## Proteins of non-malignant human lung tissue resected alongside lung adenocarcinoma (1 to 242 of 1454)

Surgeons took this lung tissue 8–10 cm away from the tumour during resection or lobectomy for lung adenocarcinoma. The patients were current or former smokers with early-stage (I–II) or advanced-stage (III–IV) disease, and both stages are pooled here. The tissue was snap-frozen, sectioned, lysed in urea and digested with trypsin, and the peptides were quantified by label-free peak areas.

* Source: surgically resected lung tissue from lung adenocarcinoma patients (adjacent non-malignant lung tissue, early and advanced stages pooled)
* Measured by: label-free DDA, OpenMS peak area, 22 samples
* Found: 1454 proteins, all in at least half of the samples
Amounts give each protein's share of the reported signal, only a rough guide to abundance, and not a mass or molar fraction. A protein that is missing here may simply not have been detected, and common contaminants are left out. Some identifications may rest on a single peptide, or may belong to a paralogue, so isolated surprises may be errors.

| gene | accession | description | amount (%) | detected in |
| --- | --- | --- | --- | --- |
| HBB | P68871 | Hemoglobin subunit beta | 20 | 22/22 |
| ALB | P02768 | Albumin | 15 | 22/22 |
| HBA1 | P69905 | Hemoglobin subunit alpha | 11 | 22/22 |
| VIM | P08670 | Vimentin | 1.4 | 22/22 |
| IGKC | P01834 | Immunoglobulin kappa constant | 1.1 | 22/22 |
| CA1 | P00915 | Carbonic anhydrase 1 | 0.73 | 22/22 |
| LUM | P51884 | Lumican | 0.7 | 22/22 |
| MYL6 | P60660 | Myosin light polypeptide 6 | 0.64 | 22/22 |
| TF | P02787 | Serotransferrin | 0.5 | 22/22 |
| PRDX2 | P32119 | Peroxiredoxin-2 | 0.49 | 22/22 |
| APOA1 | P02647 | Apolipoprotein A-I | 0.47 | 22/22 |
| ACTB | P60709 | Actin, cytoplasmic 1 | 0.46 | 22/22 |
| HPX | P02790 | Hemopexin | 0.43 | 22/22 |
| AHNAK | Q09666 | Neuroblast differentiation-associated protein AHNAK | 0.42 | 22/22 |
| TMSB4X | P62328 | Thymosin beta-4 | 0.38 | 22/22 |
| HBD | P02042 | Hemoglobin subunit delta | 0.38 | 22/22 |
| IGHG1 | P01857 | Immunoglobulin heavy constant gamma 1 | 0.33 | 22/22 |
| A2M | P01023 | Alpha-2-macroglobulin | 0.29 | 22/22 |
| CALR | P27797 | Calreticulin | 0.29 | 22/22 |
| TMSB10 | P63313 | Thymosin beta-10 | 0.28 | 20/22 |
| LGALS1 | P09382 | Galectin-1 | 0.28 | 22/22 |
| CAVIN1 | Q6NZI2 | Caveolae-associated protein 1 | 0.28 | 22/22 |
| IGHA1 | P01876 | Immunoglobulin heavy constant alpha 1 | 0.27 | 22/22 |
| SERPINA1 | P01009 | Alpha-1-antitrypsin | 0.27 | 22/22 |
| ANXA5 | P08758 | Annexin A5 | 0.27 | 22/22 |
| FLNA | P21333 | Filamin-A | 0.26 | 22/22 |
| HP | P00738 | Haptoglobin | 0.25 | 22/22 |
| GAPDH | P04406 | Glyceraldehyde-3-phosphate dehydrogenase | 0.24 | 22/22 |
| LMNA | P02545 | Prelamin-A/C | 0.24 | 22/22 |
| TPI1 | P60174 | Triosephosphate isomerase | 0.22 | 22/22 |
| CTSD | P07339 | Cathepsin D | 0.22 | 22/22 |
| ANXA1 | P04083 | Annexin A1 | 0.21 | 22/22 |
| GSTP1 | P09211 | Glutathione S-transferase P | 0.21 | 22/22 |
| PPIA | P62937 | Peptidyl-prolyl cis-trans isomerase A | 0.21 | 22/22 |
| CLIC5 | Q9NZA1 | Chloride intracellular channel protein 5 | 0.21 | 22/22 |
| S100A4 | P26447 | Protein S100-A4 | 0.2 | 22/22 |
| IGHG2 | P01859 | Immunoglobulin heavy constant gamma 2 | 0.2 | 22/22 |
| TAGLN | Q01995 | Transgelin | 0.2 | 22/22 |
| PRDX1 | Q06830 | Peroxiredoxin-1 | 0.2 | 22/22 |
| YWHAZ | P63104 | 14-3-3 protein zeta/delta | 0.2 | 22/22 |
| TPSB2 | P20231 | Tryptase beta-2 | 0.18 | 22/22 |
| P62158 | P62158 | Calmodulin | 0.18 | 22/22 |
| C3 | P01024 | Complement C3 | 0.18 | 22/22 |
| FGA | P02671 | Fibrinogen alpha chain | 0.17 | 22/22 |
| APOA2 | P02652 | Apolipoprotein A-II | 0.17 | 22/22 |
| GSN | P06396 | Gelsolin | 0.16 | 22/22 |
| TPM4 | P67936 | Tropomyosin alpha-4 chain | 0.16 | 22/22 |
| FGG | P02679 | Fibrinogen gamma chain | 0.16 | 22/22 |
| MSN | P26038 | Moesin | 0.16 | 22/22 |
| MYO1B | O43795 | Unconventional myosin-Ib | 0.16 | 22/22 |
| TGM2 | P21980 | Protein-glutamine gamma-glutamyltransferase 2 | 0.15 | 22/22 |
| PEBP1 | P30086 | Phosphatidylethanolamine-binding protein 1 | 0.15 | 22/22 |
| CFL1 | P23528 | Cofilin-1 | 0.15 | 22/22 |
| ORM1 | P02763 | Alpha-1-acid glycoprotein 1 | 0.15 | 22/22 |
| PFN1 | P07737 | Profilin-1 | 0.15 | 22/22 |
| S100A10 | P60903 | Protein S100-A10 | 0.14 | 22/22 |
| PRELP | P51888 | Prolargin | 0.14 | 22/22 |
| KRT18 | P05783 | Keratin, type I cytoskeletal 18 | 0.14 | 22/22 |
| PRDX6 | P30041 | Peroxiredoxin-6 | 0.14 | 22/22 |
| ACTG1 | P63261 | Actin, cytoplasmic 2 | 0.14 | 21/22 |
| NAPSA | O96009 | Napsin-A | 0.14 | 22/22 |
| GNPDA1 | P46926 | Glucosamine-6-phosphate deaminase 1 | 0.13 | 21/22 |
| PGK1 | P00558 | Phosphoglycerate kinase 1 | 0.13 | 22/22 |
| KRT19 | P08727 | Keratin, type I cytoskeletal 19 | 0.13 | 22/22 |
| CA2 | P00918 | Carbonic anhydrase 2 | 0.13 | 22/22 |
| PDIA3 | P30101 | Protein disulfide-isomerase A3 | 0.13 | 22/22 |
| KRT8 | P05787 | Keratin, type II cytoskeletal 8 | 0.13 | 22/22 |
| P4HB | P07237 | Protein disulfide-isomerase | 0.13 | 22/22 |
| TAGLN2 | P37802 | Transgelin-2 | 0.13 | 22/22 |
| ANXA2 | P07355 | Annexin A2 | 0.13 | 22/22 |
| GNB4 | Q9HAV0 | Guanine nucleotide-binding protein subunit beta-4 | 0.13 | 21/22 |
| HSPA8 | P11142 | Heat shock cognate 71 kDa protein | 0.13 | 22/22 |
| CCAR1 | Q8IX12 | Cell division cycle and apoptosis regulator protein 1 | 0.13 | 22/22 |
| HSPA5 | P11021 | Endoplasmic reticulum chaperone BiP | 0.13 | 22/22 |
| ACTN4 | O43707 | Alpha-actinin-4 | 0.12 | 22/22 |
| BGN | P21810 | Biglycan | 0.12 | 22/22 |
| PKM | P14618 | Pyruvate kinase PKM | 0.12 | 22/22 |
| MYH9 | P35579 | Myosin-9 | 0.12 | 22/22 |
| LCP1 | P13796 | Plastin-2 | 0.12 | 22/22 |
| CP | P00450 | Ceruloplasmin | 0.12 | 22/22 |
| SPTBN1 | Q01082 | Spectrin beta chain, non-erythrocytic 1 | 0.12 | 22/22 |
| CSRP1 | P21291 | Cysteine and glycine-rich protein 1 | 0.12 | 22/22 |
| NDUFS2 | O75306 | NADH dehydrogenase [ubiquinone] iron-sulfur protein 2, mitochondrial | 0.12 | 22/22 |
| ADH1B | P00325 | All-trans-retinol dehydrogenase [NAD(+)] ADH1B | 0.11 | 22/22 |
| PSAP | P07602 | Prosaposin | 0.11 | 22/22 |
| FGB | P02675 | Fibrinogen beta chain | 0.11 | 22/22 |
| ACTR3 | P61158 | Actin-related protein 3 | 0.11 | 22/22 |
| BCAT2 | O15382 | Branched-chain-amino-acid aminotransferase, mitochondrial | 0.11 | 22/22 |
| COL6A3 | P12111 | Collagen alpha-3(VI) chain | 0.11 | 22/22 |
| NCL | P19338 | Nucleolin | 0.11 | 22/22 |
| ACTN1 | P12814 | Alpha-actinin-1 | 0.11 | 22/22 |
| MYL9 | P24844 | Myosin regulatory light polypeptide 9 | 0.11 | 22/22 |
| FABP5 | Q01469 | Fatty acid-binding protein 5 | 0.11 | 22/22 |
| LMAN2 | Q12907 | Vesicular integral-membrane protein VIP36 | 0.11 | 16/22 |
| SPTAN1 | Q13813 | Spectrin alpha chain, non-erythrocytic 1 | 0.11 | 22/22 |
| GC | P02774 | Vitamin D-binding protein | 0.1 | 22/22 |
| UGGT1 | Q9NYU2 | UDP-glucose:glycoprotein glucosyltransferase 1 | 0.1 | 13/22 |
| CAT | P04040 | Catalase | 0.1 | 22/22 |
| SAFB | Q15424 | Scaffold attachment factor B1 | 0.1 | 21/22 |
| IGHG3 | P01860 | Immunoglobulin heavy constant gamma 3 | 0.1 | 22/22 |
| CAPZA1 | P52907 | F-actin-capping protein subunit alpha-1 | 0.1 | 22/22 |
| NPC2 | P61916 | NPC intracellular cholesterol transporter 2 | 0.1 | 21/22 |
| APOH | P02749 | Beta-2-glycoprotein 1 | 0.1 | 22/22 |
| TPM3 | P06753 | Tropomyosin alpha-3 chain | 0.1 | 22/22 |
| OGN | P20774 | Mimecan | 0.1 | 22/22 |
| HSP90B1 | P14625 | Endoplasmin | 0.1 | 22/22 |
| SERPINA3 | P01011 | Alpha-1-antichymotrypsin | 0.1 | 22/22 |
| ATP5F1B | P06576 | ATP synthase F(1) complex subunit beta, mitochondrial | 0.099 | 22/22 |
| KRT7 | P08729 | Keratin, type II cytoskeletal 7 | 0.098 | 22/22 |
| PARK7 | Q99497 | Parkinson disease protein 7 | 0.098 | 22/22 |
| VCL | P18206 | Vinculin | 0.097 | 22/22 |
| GNAI2 | P04899 | Guanine nucleotide-binding protein G(i) subunit alpha-2 | 0.096 | 22/22 |
| RPL13A | P40429 | Large ribosomal subunit protein uL13 | 0.096 | 22/22 |
| LDHB | P07195 | L-lactate dehydrogenase B chain | 0.096 | 22/22 |
| PTPRC | P08575 | Receptor-type tyrosine-protein phosphatase C | 0.095 | 19/22 |
| SELENBP1 | Q13228 | Methanethiol oxidase | 0.095 | 22/22 |
| ARHGDIB | P52566 | Rho GDP-dissociation inhibitor 2 | 0.094 | 22/22 |
| ORM2 | P19652 | Alpha-1-acid glycoprotein 2 | 0.093 | 22/22 |
| HSPB1 | P04792 | Heat shock protein beta-1 | 0.091 | 22/22 |
| PLEC | Q15149 | Plectin | 0.091 | 22/22 |
| S100A6 | P06703 | Protein S100-A6 | 0.091 | 22/22 |
| EEF1A1 | P68104 | Elongation factor 1-alpha 1 | 0.09 | 22/22 |
| JCHAIN | P01591 | Immunoglobulin J chain | 0.09 | 22/22 |
| IFI30 | P13284 | Gamma-interferon-inducible lysosomal thiol reductase | 0.089 | 21/22 |
| AGER | Q15109 | Advanced glycosylation end product-specific receptor | 0.088 | 21/22 |
| HMGB1 | P09429 | High mobility group protein B1 | 0.088 | 22/22 |
| DPYSL2 | Q16555 | Dihydropyrimidinase-related protein 2 | 0.087 | 22/22 |
| MYH10 | P35580 | Myosin-10 | 0.087 | 22/22 |
| SKP1 | P63208 | S-phase kinase-associated protein 1 | 0.087 | 22/22 |
| LGALS3 | P17931 | Galectin-3 | 0.086 | 22/22 |
| SH3BGRL3 | Q9H299 | SH3 domain-binding glutamic acid-rich-like protein 3 | 0.085 | 22/22 |
| NUDT5 | Q9UKK9 | ADP-sugar pyrophosphatase | 0.085 | 20/22 |
| CAPG | P40121 | Macrophage-capping protein | 0.084 | 22/22 |
| HSP90AA1 | P07900 | Heat shock protein HSP 90-alpha | 0.084 | 22/22 |
| TXN | P10599 | Thioredoxin | 0.084 | 22/22 |
| ANXA6 | P08133 | Annexin A6 | 0.083 | 22/22 |
| EHD2 | Q9NZN4 | EH domain-containing protein 2 | 0.083 | 22/22 |
| COTL1 | Q14019 | Coactosin-like protein | 0.083 | 22/22 |
| QKI | Q96PU8 | KH domain-containing RNA-binding protein QKI | 0.082 | 11/22 |
| CES1 | P23141 | Liver carboxylesterase 1 | 0.081 | 22/22 |
| ECH1 | Q13011 | Delta(3,5)-Delta(2,4)-dienoyl-CoA isomerase, mitochondrial | 0.081 | 22/22 |
| MIF | P14174 | Macrophage migration inhibitory factor | 0.081 | 20/22 |
| CYB5A | P00167 | Cytochrome b5 | 0.08 | 19/22 |
| HSPD1 | P10809 | 60 kDa heat shock protein, mitochondrial | 0.08 | 22/22 |
| H4C1 | P62805 | Histone H4 | 0.079 | 21/22 |
| ALDH1A1 | P00352 | Aldehyde dehydrogenase 1A1 | 0.079 | 22/22 |
| DBI | P07108 | Acyl-CoA-binding protein | 0.079 | 22/22 |
| HNRNPK | P61978 | Heterogeneous nuclear ribonucleoprotein K | 0.078 | 22/22 |
| S100A11 | P31949 | Protein S100-A11 | 0.077 | 21/22 |
| RAP2B | P61225 | Ras-related protein Rap-2b | 0.077 | 15/22 |
| ANXA3 | P12429 | Annexin A3 | 0.076 | 22/22 |
| CLU | P10909 | Clusterin | 0.076 | 22/22 |
| ALDOA | P04075 | Fructose-bisphosphate aldolase A | 0.076 | 22/22 |
| ENO1 | P06733 | Alpha-enolase | 0.075 | 22/22 |
| CAVIN2 | O95810 | Caveolae-associated protein 2 | 0.075 | 22/22 |
| CNN1 | P51911 | Calponin-1 | 0.074 | 21/22 |
| LTA4H | P09960 | Leukotriene A-4 hydrolase | 0.072 | 22/22 |
| LDHA | P00338 | L-lactate dehydrogenase A chain | 0.072 | 22/22 |
| IQGAP1 | P46940 | Ras GTPase-activating-like protein IQGAP1 | 0.072 | 22/22 |
| A1BG | P04217 | Alpha-1B-glycoprotein | 0.072 | 22/22 |
| FN1 | P02751 | Fibronectin | 0.071 | 22/22 |
| CRIP2 | P52943 | Cysteine-rich protein 2 | 0.071 | 22/22 |
| HSPA1A | P0DMV8 | Heat shock 70 kDa protein 1A | 0.071 | 22/22 |
| SERPINC1 | P01008 | Antithrombin-III | 0.07 | 22/22 |
| CLTA | P09496 | Clathrin light chain A | 0.07 | 22/22 |
| YWHAE | P62258 | 14-3-3 protein epsilon | 0.069 | 22/22 |
| ALDH2 | P05091 | Aldehyde dehydrogenase, mitochondrial | 0.069 | 22/22 |
| CTSB | P07858 | Cathepsin B | 0.069 | 22/22 |
| SERPING1 | P05155 | Plasma protease C1 inhibitor | 0.069 | 22/22 |
| ATP5F1A | P25705 | ATP synthase F(1) complex subunit alpha, mitochondrial | 0.068 | 22/22 |
| RPS12 | P25398 | Small ribosomal subunit protein eS12 | 0.068 | 22/22 |
| IGKV3-20 | P01619 | Immunoglobulin kappa variable 3-20 | 0.068 | 22/22 |
| MFAP5 | Q13361 | Microfibrillar-associated protein 5 | 0.068 | 19/22 |
| TLN1 | Q9Y490 | Talin-1 | 0.067 | 22/22 |
| RNH1 | P13489 | Ribonuclease inhibitor | 0.067 | 22/22 |
| PSMD5 | Q16401 | 26S proteasome non-ATPase regulatory subunit 5 | 0.066 | 22/22 |
| PRDX5 | P30044 | Peroxiredoxin-5, mitochondrial | 0.066 | 22/22 |
| GPNMB | Q14956 | Transmembrane glycoprotein NMB | 0.066 | 20/22 |
| ATP5F1C | P36542 | ATP synthase F(1) complex subunit gamma, mitochondrial | 0.066 | 22/22 |
| TKT | P29401 | Transketolase | 0.065 | 22/22 |
| BLVRB | P30043 | Flavin reductase (NADPH) | 0.065 | 22/22 |
| BANF1 | O75531 | Barrier-to-autointegration factor | 0.064 | 22/22 |
| TALDO1 | P37837 | Transaldolase | 0.064 | 22/22 |
| ARHGEF1 | Q92888 | Rho guanine nucleotide exchange factor 1 | 0.064 | 19/22 |
| CLIC1 | O00299 | Chloride intracellular channel protein 1 | 0.063 | 22/22 |
| GLO1 | Q04760 | Lactoylglutathione lyase | 0.063 | 22/22 |
| SLC34A2 | O95436 | Sodium-dependent phosphate transport protein 2B | 0.062 | 15/22 |
| ARHGDIA | P52565 | Rho GDP-dissociation inhibitor 1 | 0.062 | 22/22 |
| SPTB | P11277 | Spectrin beta chain, erythrocytic | 0.061 | 22/22 |
| MYH11 | P35749 | Myosin-11 | 0.061 | 22/22 |
| S100A9 | P06702 | Protein S100-A9 | 0.06 | 22/22 |
| COL14A1 | Q05707 | Collagen alpha-1(XIV) chain | 0.06 | 22/22 |
| EZR | P15311 | Ezrin | 0.059 | 22/22 |
| VTN | P04004 | Vitronectin | 0.059 | 22/22 |
| FHL1 | Q13642 | Four and a half LIM domains protein 1 | 0.058 | 22/22 |
| EIF3I | Q13347 | Eukaryotic translation initiation factor 3 subunit I | 0.058 | 14/22 |
| APOA4 | P06727 | Apolipoprotein A-IV | 0.057 | 22/22 |
| PGAM1 | P18669 | Phosphoglycerate mutase 1 | 0.057 | 22/22 |
| FBLN1 | P23142 | Fibulin-1 | 0.057 | 22/22 |
| HNRNPA2B1 | P22626 | Heterogeneous nuclear ribonucleoproteins A2/B1 | 0.057 | 22/22 |
| PRG3 | Q9Y2Y8 | Proteoglycan 3 | 0.056 | 17/22 |
| HDGFL2 | Q7Z4V5 | Hepatoma-derived growth factor-related protein 2 | 0.056 | 22/22 |
| SGTA | O43765 | Small glutamine-rich tetratricopeptide repeat-containing protein alpha | 0.055 | 20/22 |
| FBLN5 | Q9UBX5 | Fibulin-5 | 0.055 | 22/22 |
| CAP1 | Q01518 | Adenylyl cyclase-associated protein 1 | 0.055 | 22/22 |
| PPIB | P23284 | Peptidyl-prolyl cis-trans isomerase B | 0.055 | 22/22 |
| HSPG2 | P98160 | Basement membrane-specific heparan sulfate proteoglycan core protein | 0.053 | 22/22 |
| HSPE1 | P61604 | 10 kDa heat shock protein, mitochondrial | 0.053 | 22/22 |
| EEF2 | P13639 | Elongation factor 2 | 0.053 | 22/22 |
| SPTA1 | P02549 | Spectrin alpha chain, erythrocytic 1 | 0.053 | 22/22 |
| IGHM | P01871 | Immunoglobulin heavy constant mu | 0.052 | 22/22 |
| PGD | P52209 | 6-phosphogluconate dehydrogenase, decarboxylating | 0.051 | 22/22 |
| PIGR | P01833 | Polymeric immunoglobulin receptor | 0.05 | 22/22 |
| TXNDC5 | Q8NBS9 | Thioredoxin domain-containing protein 5 | 0.05 | 22/22 |
| SH3BGRL | O75368 | Adapter SH3BGRL | 0.05 | 22/22 |
| GPI | P06744 | Glucose-6-phosphate isomerase | 0.05 | 22/22 |
| F2 | P00734 | Prothrombin | 0.05 | 22/22 |
| TTR | P02766 | Transthyretin | 0.049 | 22/22 |
| EIF5A | P63241 | Eukaryotic translation initiation factor 5A-1 | 0.049 | 22/22 |
| RPS21 | P63220 | Small ribosomal subunit protein eS21 | 0.049 | 22/22 |
| AZGP1 | P25311 | Zinc-alpha-2-glycoprotein | 0.049 | 22/22 |
| MFAP4 | P55083 | Microfibril-associated glycoprotein 4 | 0.049 | 20/22 |
| APOB | P04114 | Apolipoprotein B-100 | 0.048 | 22/22 |
| CAPZB | P47756 | F-actin-capping protein subunit beta | 0.048 | 22/22 |
| NPM1 | P06748 | Nucleophosmin | 0.047 | 22/22 |
| AARS1 | P49588 | Alanine--tRNA ligase, cytoplasmic | 0.047 | 22/22 |
| DES | P17661 | Desmin | 0.047 | 22/22 |
| GDI2 | P50395 | Rab GDP dissociation inhibitor beta | 0.047 | 22/22 |
| LMNB2 | Q03252 | Lamin-B2 | 0.047 | 22/22 |
| FBP2 | O00757 | Fructose-1,6-bisphosphatase isozyme 2 | 0.047 | 20/22 |
| HNRNPA3 | P51991 | Heterogeneous nuclear ribonucleoprotein A3 | 0.047 | 22/22 |
| C4B | P0C0L5 | Complement C4-B | 0.047 | 22/22 |
| EEF1B2 | P24534 | Elongation factor 1-beta | 0.047 | 22/22 |
| GPX3 | P22352 | Glutathione peroxidase 3 | 0.047 | 22/22 |
| COL6A1 | P12109 | Collagen alpha-1(VI) chain | 0.046 | 22/22 |
| PRKCSH | P14314 | Glucosidase 2 subunit beta | 0.046 | 22/22 |
| CLTC | Q00610 | Clathrin heavy chain 1 | 0.046 | 22/22 |
| VCP | P55072 | Transitional endoplasmic reticulum ATPase | 0.046 | 22/22 |
| SEPTIN9 | Q9UHD8 | Septin-9 | 0.046 | 22/22 |
| KNG1 | P01042 | Kininogen-1 | 0.046 | 22/22 |
| CPSF6 | Q16630 | Cleavage and polyadenylation specificity factor subunit 6 | 0.046 | 14/22 |
| RPLP2 | P05387 | Large ribosomal subunit protein P2 | 0.046 | 22/22 |

Blood and plasma proteins dominate the top of the list, including hemoglobin chains, albumin, carbonic anhydrase 1, transferrin, hemopexin, haptoglobin and immunoglobulins, because the alveolar lung is heavily perfused. Among the cellular proteins, the caveolae components CAVIN1 and EHD2 and the chloride channel CLIC5 reflect the thin alveolar and capillary lining, and tryptase beta-2 comes from mast cells. Values are each protein's share of the total measured signal, not absolute amounts. The tissue is non-malignant, but it comes from smokers with lung cancer and may not match healthy lung.